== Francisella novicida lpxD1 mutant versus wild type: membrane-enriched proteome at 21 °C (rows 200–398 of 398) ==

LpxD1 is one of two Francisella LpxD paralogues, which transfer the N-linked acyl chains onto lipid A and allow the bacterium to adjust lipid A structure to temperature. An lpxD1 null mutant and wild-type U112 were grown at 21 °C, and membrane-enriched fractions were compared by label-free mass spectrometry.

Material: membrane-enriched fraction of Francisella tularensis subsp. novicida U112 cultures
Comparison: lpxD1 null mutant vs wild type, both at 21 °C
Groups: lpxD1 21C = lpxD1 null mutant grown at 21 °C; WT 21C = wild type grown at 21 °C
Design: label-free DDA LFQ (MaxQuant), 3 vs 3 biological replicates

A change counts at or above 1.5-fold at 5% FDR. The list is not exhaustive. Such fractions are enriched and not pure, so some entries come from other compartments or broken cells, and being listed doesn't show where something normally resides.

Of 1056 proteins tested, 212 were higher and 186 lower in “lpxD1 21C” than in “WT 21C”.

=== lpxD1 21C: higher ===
{"gene name": "FTN_1505", "accession": "A0Q805", "description": "Uncharacterized protein", "factor": "2×"}
{"gene name": "FTN_0343", "accession": "A0Q4T4", "description": "Aminotransferase", "factor": "2×"}
{"gene name": "FTN_1507", "accession": "A0Q807", "description": "Pilus assembly protein", "factor": "2×"}
{"gene name": "apaH", "accession": "A0Q5E1", "description": "Bis(5-nucleosyl)-tetraphosphatase, symmetrical", "factor": "2×"}
{"gene name": "rsmI", "accession": "A0Q426", "description": "Ribosomal RNA small subunit methyltransferase I", "factor": "2×"}
{"gene name": "sodB", "accession": "A0Q8D5", "description": "Superoxide dismutase", "factor": "2×"}
{"gene name": "serC", "accession": "A0Q6H8", "description": "Phosphoserine aminotransferase", "factor": "2×"}
{"gene name": "aroE", "accession": "A0Q424", "description": "Shikimate dehydrogenase (NADP(+))", "factor": "2×"}
{"gene name": "FTN_0426", "accession": "A0Q514", "description": "Uncharacterized protein", "factor": "2×"}
{"gene name": "FTN_0404", "accession": "A0Q4Z2", "description": "Peptide-methionine (R)-S-oxide reductase", "factor": "2×"}
{"gene name": "FTN_1445", "accession": "A0Q7U8", "description": "Uncharacterized protein", "factor": "2×"}
{"gene name": "FTN_0381", "accession": "A0Q4W9", "description": "Uncharacterized protein", "factor": "1.9×"}
{"gene name": "dnaX", "accession": "A0Q4B1", "description": "DNA polymerase III subunit gamma/tau", "factor": "1.9×"}
{"gene name": "era", "accession": "A0Q716", "description": "GTPase Era", "factor": "1.9×"}
{"gene name": "FTN_1117", "accession": "A0Q6Y8", "description": "ATP binding protein", "factor": "1.9×"}
{"gene name": "rnr", "accession": "A0Q7W4", "description": "Ribonuclease R", "factor": "1.9×"}
{"gene name": "FTN_1738", "accession": "A0Q8M5", "description": "Metal-dependent carboxypeptidase", "factor": "1.9×"}
{"gene name": "FTN_0952", "accession": "A0Q6H5", "description": "Prepilin-type N-terminal cleavage/methylation domain-containing protein", "factor": "1.9×"}
{"gene name": "prlC", "accession": "A0Q513", "description": "Oligopeptidase A", "factor": "1.9×"}
{"gene name": "ruvB", "accession": "A0Q6B4", "description": "Holliday junction branch migration complex subunit RuvB", "factor": "1.9×"}
{"gene name": "dnaE", "accession": "A0Q580", "description": "DNA-directed DNA polymerase", "factor": "1.9×"}
{"gene name": "FTN_1390", "accession": "A0Q7P5", "description": "Zn-dependent hydrolase", "factor": "1.9×"}
{"gene name": "gpmI", "accession": "A0Q5M6", "description": "2,3-bisphosphoglycerate-independent phosphoglycerate mutase", "factor": "1.9×"}
{"gene name": "carB", "accession": "A0Q3W6", "description": "Carbamoyl-phosphate synthase large chain", "factor": "1.9×"}
{"gene name": "icd", "accession": "A0Q7T7", "description": "Isocitrate dehydrogenase", "factor": "1.9×"}
{"gene name": "apt", "accession": "A0Q8C6", "description": "Adenine phosphoribosyltransferase", "factor": "1.9×"}
{"gene name": "gltA", "accession": "A0Q8D3", "description": "Citrate synthase", "factor": "1.9×"}
{"gene name": "sucB", "accession": "A0Q8C7", "description": "Dihydrolipoyllysine-residue succinyltransferase component of 2-oxoglutarate dehydrogenase complex", "factor": "1.9×"}
{"gene name": "cysN", "accession": "A0Q6F0", "description": "Sulfate adenylyltransferase subunit 1", "factor": "1.9×"}
{"gene name": "pgi", "accession": "A0Q5P0", "description": "Glucose-6-phosphate isomerase", "factor": "1.9×"}
{"gene name": "rlmL", "accession": "A0Q621", "description": "Ribosomal RNA large subunit methyltransferase K/L", "factor": "1.9×"}
{"gene name": "coaX", "accession": "A0Q898", "description": "Type III pantothenate kinase", "factor": "1.8×"}
{"gene name": "ruvA", "accession": "A0Q6P7", "description": "Holliday junction branch migration complex subunit RuvA", "factor": "1.8×"}
{"gene name": "nudH", "accession": "A0Q852", "description": "RNA pyrophosphohydrolase", "factor": "1.8×"}
{"gene name": "hisS", "accession": "A0Q8F1", "description": "Histidine--tRNA ligase", "factor": "1.8×"}
{"gene name": "gcvPB", "accession": "A0Q588", "description": "Probable glycine dehydrogenase (decarboxylating) subunit 2", "factor": "1.8×"}
{"gene name": "FTN_0839", "accession": "A0Q662", "description": "Succinylglutamate desuccinylase/Aspartoacylase catalytic domain-containing protein", "factor": "1.8×"}
{"gene name": "parC", "accession": "A0Q573", "description": "DNA topoisomerase 4 subunit A", "factor": "1.8×"}
{"gene name": "fkpB", "accession": "A0Q4T8", "description": "Peptidyl-prolyl cis-trans isomerase", "factor": "1.8×"}
{"gene name": "glpK", "accession": "A0Q880", "description": "Glycerol kinase", "factor": "1.8×"}
{"gene name": "FTN_0917", "accession": "A0Q6E0", "description": "Serine-type D-Ala-D-Ala carboxypeptidase", "factor": "1.8×"}
{"gene name": "FTN_0392", "accession": "A0Q4Y0", "description": "Transcriptional regulator, LysR family", "factor": "1.8×"}
{"gene name": "holC", "accession": "A0Q4F8", "description": "DNA polymerase III, chi subunit", "factor": "1.8×"}
{"gene name": "ftsI", "accession": "A0Q5I7", "description": "Cell division protein, peptidoglycan synthetase (PBP)", "factor": "1.8×"}
{"gene name": "leuD", "accession": "A0Q406", "description": "3-isopropylmalate dehydratase small subunit", "factor": "1.8×"}
{"gene name": "FTN_0065", "accession": "A0Q411", "description": "Uncharacterized protein", "factor": "1.8×"}
{"gene name": "ilvB", "accession": "A0Q6R4", "description": "Acetolactate synthase", "factor": "1.8×"}
{"gene name": "ppx", "accession": "A0Q7R8", "description": "Exopolyphosphatase", "factor": "1.8×"}
{"gene name": "oppD", "accession": "A0Q885", "description": "Peptide/opine/nickel uptake transporter (PepT) family protein", "factor": "1.8×"}
{"gene name": "grxA", "accession": "A0Q6K5", "description": "Glutaredoxin 1", "factor": "1.8×"}
{"gene name": "FTN_0910", "accession": "A0Q6D3", "description": "Sugar:cation symporter family protein", "factor": "1.7×"}
{"gene name": "FTN_1269", "accession": "A0Q7D5", "description": "Uncharacterized protein", "factor": "1.7×"}
{"gene name": "FTN_1458", "accession": "A0Q7W1", "description": "DUF3833 domain-containing protein", "factor": "1.7×"}
{"gene name": "FTN_1272", "accession": "A0Q7D8", "description": "Proton-dependent oligopeptide transporter (POT) family protein, di-or tripeptide:H+ symporter", "factor": "1.7×"}
{"gene name": "mutS", "accession": "A0Q809", "description": "DNA mismatch repair protein MutS", "factor": "1.7×"}
{"gene name": "oppB", "accession": "A0Q887", "description": "Peptide/opine/nickel uptake transporter (PepT) family protein", "factor": "1.7×"}
{"gene name": "FTN_0818", "accession": "A0Q641", "description": "Lipase/esterase", "factor": "1.7×"}
{"gene name": "FTN_1413", "accession": "A0Q7R7", "description": "AAA family-ATPase", "factor": "1.7×"}
{"gene name": "sucA", "accession": "A0Q8C8", "description": "2-oxoglutarate dehydrogenase complex, E1 component, 2-oxoglutarate decarboxylase", "factor": "1.7×"}
{"gene name": "FTN_0868", "accession": "A0Q691", "description": "Uncharacterized protein", "factor": "1.7×"}
{"gene name": "FTN_0786", "accession": "A0Q611", "description": "Uncharacterized protein", "factor": "1.7×"}
{"gene name": "trpA", "accession": "A0Q8M7", "description": "Tryptophan synthase alpha chain", "factor": "1.7×"}
{"gene name": "minD", "accession": "A0Q4S1", "description": "Site-determining protein", "factor": "1.7×"}
{"gene name": "hslR", "accession": "A0Q5T9", "description": "Heat shock protein 15", "factor": "1.7×"}
{"gene name": "clpB", "accession": "A0Q8N0", "description": "Chaperone protein ClpB", "factor": "1.7×"}
{"gene name": "FTN_1074", "accession": "A0Q6U6", "description": "X-prolyl aminopeptidase 2", "factor": "1.7×"}
{"gene name": "FTN_0850", "accession": "A0Q673", "description": "Transcriptional regulator", "factor": "1.7×"}
{"gene name": "pckA", "accession": "A0Q5C0", "description": "Phosphoenolpyruvate carboxykinase (ATP)", "factor": "1.7×"}
{"gene name": "oppF", "accession": "A0Q884", "description": "Peptide/opine/nickel uptake transporter (PepT) family protein", "factor": "1.7×"}
{"gene name": "FTN_0752", "accession": "A0Q5X8", "description": "Core domain-containing protein", "factor": "1.7×"}
{"gene name": "oppC", "accession": "A0Q886", "description": "Peptide/opine/nickel uptake transporter (PepT) family protein", "factor": "1.6×"}
{"gene name": "appC", "accession": "A0Q8B3", "description": "Cytochrome bd-II terminal oxidase subunit I", "factor": "1.6×"}
{"gene name": "wbtE", "accession": "A0Q7S9", "description": "UDP-glucose/GDP-mannose dehydrogenase family protein", "factor": "1.6×"}
{"gene name": "ggt", "accession": "A0Q730", "description": "Gamma-glutamyltranspeptidase", "factor": "1.6×"}
{"gene name": "kbl", "accession": "A0Q5K4", "description": "2-amino-3-ketobutyrate coenzyme A ligase", "factor": "1.6×"}
{"gene name": "FTN_1216", "accession": "A0Q782", "description": "Uncharacterized protein", "factor": "1.6×"}
{"gene name": "rph", "accession": "A0Q4X5", "description": "Ribonuclease PH", "factor": "1.6×"}
{"gene name": "hrpA", "accession": "A0Q7T5", "description": "HrpA-like helicase", "factor": "1.6×"}
{"gene name": "FTN_0104", "accession": "A0Q450", "description": "Phosphoheptose isomerase", "factor": "1.6×"}
{"gene name": "FTN_0204", "accession": "A0Q4E9", "description": "MoxR-like ATPase", "factor": "1.6×"}
{"gene name": "dfp", "accession": "A0Q6Z9", "description": "Coenzyme A biosynthesis bifunctional protein CoaBC", "factor": "1.6×"}
{"gene name": "recA", "accession": "A0Q468", "description": "Protein RecA", "factor": "1.6×"}
{"gene name": "FTN_1380", "accession": "A0Q7N5", "description": "Aspartate/tyrosine/aromatic aminotransferase", "factor": "1.6×"}
{"gene name": "FTN_0635", "accession": "A0Q5L3", "description": "Serine-type D-Ala-D-Ala carboxypeptidase", "factor": "1.6×"}
{"gene name": "cphA", "accession": "A0Q6Y3", "description": "Cyanophycin synthetase", "factor": "1.6×"}
{"gene name": "hupB", "accession": "A0Q6S6", "description": "DNA-binding protein HU-beta", "factor": "1.6×"}
{"gene name": "FTN_1072", "accession": "A0Q6U4", "description": "Beta-lactamase", "factor": "1.6×"}
{"gene name": "ppiC", "accession": "A0Q5R6", "description": "Peptidylprolyl isomerase", "factor": "1.6×"}
{"gene name": "FTN_1465", "accession": "A0Q7W8", "description": "Two-component response regulator", "factor": "1.6×"}
{"gene name": "mutL", "accession": "A0Q5F7", "description": "DNA mismatch repair protein MutL", "factor": "1.6×"}
{"gene name": "gshA", "accession": "A0Q4M0", "description": "Glutamate--cysteine ligase", "factor": "1.6×"}
{"gene name": "FTN_0429", "accession": "A0Q517", "description": "Uncharacterized protein", "factor": "1.6×"}
{"gene name": "kdpE", "accession": "A0Q8K6", "description": "Two-component response regulator", "factor": "1.5×"}
{"gene name": "FTN_1265", "accession": "A0Q7D1", "description": "Peptidoglycan hydrolase", "factor": "1.5×"}
{"gene name": "tolB", "accession": "A0Q4U6", "description": "Tol-Pal system protein TolB", "factor": "1.5×"}
{"gene name": "mltA", "accession": "A0Q7F2", "description": "Membrane-bound lytic murein transglycosylase A", "factor": "1.5×"}
{"gene name": "FTN_0745", "accession": "A0Q5X1", "description": "Uncharacterized protein", "factor": "1.5×"}
{"gene name": "parA", "accession": "A0Q521", "description": "Chromosome partition protein A, ATPase", "factor": "1.5×"}
{"gene name": "FTN_1111", "accession": "A0Q6Y2", "description": "Mur ligase family protein", "factor": "1.5×"}
{"gene name": "ilvE", "accession": "A0Q409", "description": "Branched-chain-amino-acid aminotransferase", "factor": "1.5×"}
{"gene name": "FTN_0410", "accession": "A0Q4Z8", "description": "Aminotransferase", "factor": "1.5×"}
{"gene name": "fumA", "accession": "A0Q4S8", "description": "Fumarate hydratase class I", "factor": "1.5×"}
{"gene name": "FTN_1547", "accession": "A0Q846", "description": "Ancillary SecYEG translocon subunit", "factor": "1.5×"}
{"gene name": "FTN_0908", "accession": "A0Q6D1", "description": "UPF0250 protein FTN_0908", "factor": "1.5×"}
{"gene name": "FTN_0109", "accession": "A0Q455", "description": "Uncharacterized protein", "factor": "1.5×"}
{"gene name": "FTN_0720", "accession": "A0Q5U7", "description": "Transcriptional regulator, IclR family", "factor": "1.5×"}
{"gene name": "lon", "accession": "A0Q6S7", "description": "Lon protease", "factor": "1.5×"}
{"gene name": "leuA", "accession": "A0Q408", "description": "2-isopropylmalate synthase", "factor": "1.5×"}
{"gene name": "pepN", "accession": "A0Q8Q3", "description": "Aminopeptidase N", "factor": "1.5×"}

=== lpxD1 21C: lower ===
{"gene name": "rplD", "protein id": "A0Q4I4", "protein": "Large ribosomal subunit protein uL4", "factor": "1.9×"}
{"gene name": "yajC", "protein id": "A0Q6W7", "protein": "Preprotein translocase family protein", "factor": "1.9×"}
{"gene name": "rplE", "protein id": "A0Q4J5", "protein": "Large ribosomal subunit protein uL5", "factor": "1.9×"}
{"gene name": "nuoI", "protein id": "A0Q8G4", "protein": "NADH-quinone oxidoreductase subunit I", "factor": "1.9×"}
{"gene name": "rplR", "protein id": "A0Q4J9", "protein": "Large ribosomal subunit protein uL18", "factor": "1.9×"}
{"gene name": "prmB", "protein id": "A0Q4Q2", "protein": "50S ribosomal protein L3 glutamine methyltransferase", "factor": "1.9×"}
{"gene name": "FTN_0292", "protein id": "A0Q4N3", "protein": "Uncharacterized protein", "factor": "1.8×"}
{"gene name": "FTN_1749", "protein id": "A0Q8N5", "protein": "Acyltransferase", "factor": "1.8×"}
{"gene name": "FTN_0047", "protein id": "A0Q3Z3", "protein": "Uncharacterized protein", "factor": "1.8×"}
{"gene name": "rplQ", "protein id": "A0Q4K9", "protein": "Large ribosomal subunit protein bL17", "factor": "1.8×"}
{"gene name": "rpsG", "protein id": "A0Q4I0", "protein": "Small ribosomal subunit protein uS7", "factor": "1.8×"}
{"gene name": "rplS", "protein id": "A0Q858", "protein": "Large ribosomal subunit protein bL19", "factor": "1.8×"}
{"gene name": "FTN_1212", "protein id": "A0Q778", "protein": "Glycosyl transferase, group 1", "factor": "1.8×"}
{"gene name": "FTN_1075", "protein id": "A0Q6U7", "protein": "Polyphenol oxidase", "factor": "1.8×"}
{"gene name": "tolQ", "protein id": "A0Q4U3", "protein": "Group A colicin translocation tolQ protein", "factor": "1.8×"}
{"gene name": "rplW", "protein id": "A0Q4I5", "protein": "Large ribosomal subunit protein uL23", "factor": "1.8×"}
{"gene name": "rpsE", "protein id": "A0Q4K0", "protein": "Small ribosomal subunit protein uS5", "factor": "1.8×"}
{"gene name": "FTN_0638", "protein id": "A0Q5L6", "protein": "Sulfate permease family protein", "factor": "1.8×"}
{"gene name": "ubiG", "protein id": "A0Q4R2", "protein": "Ubiquinone biosynthesis O-methyltransferase", "factor": "1.8×"}
{"gene name": "FTN_0436", "protein id": "A0Q524", "protein": "Lipolytic enzyme", "factor": "1.8×"}
{"gene name": "FTN_0705", "protein id": "A0Q5T2", "protein": "Abortive infection bacteriophage resistance protein", "factor": "1.8×"}
{"gene name": "nuoF", "protein id": "A0Q8G7", "protein": "NADH-quinone oxidoreductase subunit F", "factor": "1.8×"}
{"gene name": "FTN_0137", "protein id": "A0Q483", "protein": "Uncharacterized protein", "factor": "1.8×"}
{"gene name": "FTN_1753", "protein id": "A0Q8N9", "protein": "Rieske (2Fe-2S) domain protein", "factor": "1.8×"}
{"gene name": "FTN_0925", "protein id": "A0Q6E8", "protein": "Uncharacterized protein", "factor": "1.8×"}
{"gene name": "metK", "protein id": "A0Q862", "protein": "S-adenosylmethionine synthase", "factor": "1.8×"}
{"gene name": "hflB", "protein id": "A0Q5P5", "protein": "ATP-dependent zinc metalloprotease FtsH", "factor": "1.8×"}
{"gene name": "FTN_0134", "protein id": "A0Q480", "protein": "Carboxylesterase/phospholipase family protein", "factor": "1.8×"}
{"gene name": "FTN_1279", "protein id": "A0Q7E5", "protein": "Uncharacterized protein", "factor": "1.7×"}
{"gene name": "FTN_0040", "protein id": "A0Q3Y6", "protein": "Uncharacterized protein", "factor": "1.7×"}
{"gene name": "hemC", "protein id": "A0Q481", "protein": "Porphobilinogen deaminase", "factor": "1.7×"}
{"gene name": "FTN_0831", "protein id": "A0Q654", "protein": "ATP-dependent RNA helicase", "factor": "1.7×"}
{"gene name": "tgt", "protein id": "A0Q6X1", "protein": "Queuine tRNA-ribosyltransferase", "factor": "1.7×"}
{"gene name": "glpD", "protein id": "A0Q879", "protein": "Glycerol-3-phosphate dehydrogenase", "factor": "1.7×"}
{"gene name": "trmB", "protein id": "A0Q7Q5", "protein": "tRNA (guanine-N(7)-)-methyltransferase", "factor": "1.7×"}
{"gene name": "FTN_1453", "protein id": "A0Q7V6", "protein": "Two-component regulator, sensor histidine kinase", "factor": "1.7×"}
{"gene name": "rplF", "protein id": "A0Q4J8", "protein": "Large ribosomal subunit protein uL6", "factor": "1.7×"}
{"gene name": "rplA", "protein id": "A0Q870", "protein": "Large ribosomal subunit protein uL1", "factor": "1.7×"}
{"gene name": "nuoD", "protein id": "A0Q8G9", "protein": "NADH-quinone oxidoreductase subunit D", "factor": "1.7×"}
{"gene name": "rpsA", "protein id": "A0Q4A4", "protein": "30S ribosomal protein S1", "factor": "1.7×"}
{"gene name": "nuoB", "protein id": "A0Q8H1", "protein": "NADH-quinone oxidoreductase subunit B", "factor": "1.7×"}
{"gene name": "fabZ", "protein id": "A0Q7Y1", "protein": "3-hydroxyacyl-[acyl-carrier-protein] dehydratase FabZ", "factor": "1.7×"}
{"gene name": "nuoC", "protein id": "A0Q8H0", "protein": "NADH-quinone oxidoreductase subunit C", "factor": "1.7×"}
{"gene name": "cyoB", "protein id": "A0Q4E1", "protein": "Cytochrome bo terminal oxidase subunit I", "factor": "1.7×"}
{"gene name": "ttcA1", "protein id": "A0Q6E3", "protein": "tRNA-cytidine(32) 2-sulfurtransferase 1", "factor": "1.7×"}
{"gene name": "rpmB", "protein id": "A0Q4S4", "protein": "Large ribosomal subunit protein bL28", "factor": "1.7×"}
{"gene name": "ubiF", "protein id": "A0Q7A2", "protein": "2-octaprenyl-3-methyl-6-methoxy-1,4-benzoquinol hydroxylase", "factor": "1.7×"}
{"gene name": "FTN_0139", "protein id": "A0Q485", "protein": "Uncharacterized protein", "factor": "1.7×"}
{"gene name": "ychF", "protein id": "A0Q6M7", "protein": "Ribosome-binding ATPase YchF", "factor": "1.7×"}
{"gene name": "FTN_1101", "protein id": "A0Q6X2", "protein": "Uncharacterized protein", "factor": "1.7×"}
{"gene name": "nupC1", "protein id": "A0Q895", "protein": "Nucleoside permease NUP family protein", "factor": "1.7×"}
{"gene name": "tuf", "protein id": "A0Q874", "protein": "Elongation factor Tu", "factor": "1.7×"}
{"gene name": "ppdK", "protein id": "A0Q410", "protein": "Pyruvate, phosphate dikinase", "factor": "1.7×"}
{"gene name": "wbtD", "protein id": "A0Q7T0", "protein": "Glycosyl transferase, group 1", "factor": "1.7×"}
{"gene name": "frgA", "protein id": "A0Q8H4", "protein": "Siderophore biosynthesis protein", "factor": "1.7×"}
{"gene name": "purH", "protein id": "A0Q4C2", "protein": "Bifunctional purine biosynthesis protein PurH", "factor": "1.7×"}
{"gene name": "rplI", "protein id": "A0Q6H2", "protein": "Large ribosomal subunit protein bL9", "factor": "1.6×"}
{"gene name": "blaA", "protein id": "A0Q6M5", "protein": "Beta-lactamase", "factor": "1.6×"}
{"gene name": "wbtP", "protein id": "A0Q7T2", "protein": "Galactosyl transferase", "factor": "1.6×"}
{"gene name": "FTN_0120", "protein id": "A0Q466", "protein": "Rhodanese-related sulfurtransferase", "factor": "1.6×"}
{"gene name": "valS", "protein id": "A0Q4F9", "protein": "Valine--tRNA ligase", "factor": "1.6×"}
{"gene name": "FTN_1242", "protein id": "A0Q7A8", "protein": "DedA family protein", "factor": "1.6×"}
{"gene name": "lysU", "protein id": "A0Q4B3", "protein": "Lysine--tRNA ligase", "factor": "1.6×"}
{"gene name": "FTN_0141", "protein id": "A0Q487", "protein": "ABC transporter, ATP-binding protein", "factor": "1.6×"}
{"gene name": "rpsU", "protein id": "A0Q6D9", "protein": "30S ribosomal protein S21", "factor": "1.6×"}
{"gene name": "FTN_0267", "protein id": "A0Q4L1", "protein": "Uncharacterized protein", "factor": "1.6×"}
{"gene name": "dxs", "protein id": "A0Q6B9", "protein": "1-deoxy-D-xylulose-5-phosphate synthase", "factor": "1.6×"}
{"gene name": "FTN_1277", "protein id": "A0Q7E3", "protein": "Outer membrane efflux protein", "factor": "1.6×"}
{"gene name": "lpxB", "protein id": "A0Q7X9", "protein": "Lipid-A-disaccharide synthase", "factor": "1.6×"}
{"gene name": "FTN_1405", "protein id": "A0Q7R0", "protein": "ATP-binding cassette (ABC) superfamily protein", "factor": "1.6×"}
{"gene name": "rimP", "protein id": "A0Q8F5", "protein": "Ribosome maturation factor RimP", "factor": "1.6×"}
{"gene name": "pnp", "protein id": "A0Q5I9", "protein": "Polyribonucleotide nucleotidyltransferase", "factor": "1.6×"}
{"gene name": "rne", "protein id": "A0Q7B2", "protein": "Ribonuclease E", "factor": "1.6×"}
{"gene name": "FTN_0325", "protein id": "A0Q4R6", "protein": "Uncharacterized protein", "factor": "1.6×"}
{"gene name": "hflK", "protein id": "A0Q6S0", "protein": "Protein HflK", "factor": "1.5×"}
{"gene name": "aroK", "protein id": "A0Q707", "protein": "Shikimate kinase", "factor": "1.5×"}
{"gene name": "FTN_0143", "protein id": "A0Q489", "protein": "Monovalent cation:proton antiporter", "factor": "1.5×"}
{"gene name": "accB", "protein id": "A0Q5E3", "protein": "Biotin carboxyl carrier protein of acetyl-CoA carboxylase", "factor": "1.5×"}
{"gene name": "FTN_1698", "protein id": "A0Q8J0", "protein": "Dam-replacing family protein", "factor": "1.5×"}
{"gene name": "rpoD", "protein id": "A0Q6D6", "protein": "RNA polymerase sigma factor RpoD", "factor": "1.5×"}
{"gene name": "putP", "protein id": "A0Q4P0", "protein": "Proline:Na+ symporter", "factor": "1.5×"}
{"gene name": "rdgC", "protein id": "A0Q615", "protein": "Recombination-associated protein RdgC", "factor": "1.5×"}
{"gene name": "cspC", "protein id": "A0Q569", "protein": "Cold shock protein, DNA-binding", "factor": "1.5×"}
{"gene name": "trkA", "protein id": "A0Q672", "protein": "Trk system potassium uptake protein TrkA", "factor": "1.5×"}
{"gene name": "pheT", "protein id": "A0Q6A5", "protein": "Phenylalanine--tRNA ligase beta subunit", "factor": "1.5×"}
{"gene name": "rplX", "protein id": "A0Q4J4", "protein": "Large ribosomal subunit protein uL24", "factor": "1.5×"}
{"gene name": "rsuA", "protein id": "A0Q6G8", "protein": "Pseudouridine synthase", "factor": "1.5×"}
{"gene name": "FTN_0118", "protein id": "A0Q464", "protein": "Serine peptidase, S49 family", "factor": "1.5×"}
{"gene name": "FTN_0182", "protein id": "A0Q4C7", "protein": "ATP-binding cassette (ABC) superfamily protein", "factor": "1.5×"}
{"gene name": "murG", "protein id": "A0Q766", "protein": "UDP-N-acetylglucosamine--N-acetylmuramyl-(pentapeptide) pyrophosphoryl-undecaprenol N-acetylglucosamine transferase", "factor": "1.5×"}